# Oryza sativa Os09g0380000 protein (Os09g0380000)

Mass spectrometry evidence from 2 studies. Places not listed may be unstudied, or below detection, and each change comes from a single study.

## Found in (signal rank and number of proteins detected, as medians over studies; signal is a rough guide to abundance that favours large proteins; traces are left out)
* shoot (Oryza sativa with Rhizoctonia solani) — rank 2700 of 4300 (1 study)
* shoot — rank 2800 of 4300 (1 study)
* leaf — rank 3700 of 6200 (1 study)